== TOR1A – Torsin in Bos taurus ==

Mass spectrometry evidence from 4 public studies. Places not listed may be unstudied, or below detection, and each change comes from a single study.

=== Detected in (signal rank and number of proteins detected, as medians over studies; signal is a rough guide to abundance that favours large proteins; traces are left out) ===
- myoblasts [no. 1000 of 4800 (1 study)]
- arcuate nucleus [no. 2200 of 4300 (1 study)]
- kidney [no. 2600 of 5200 (1 study)]
- anterior pituitary [no. 2300 of 3800 (1 study)]

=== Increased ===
- primary bovine myoblast lines derived from skeletal muscle and expanded in culture | conventional differentiation medium vs undifferentiated myoblasts in myoblast medium | 1.5× (n=2)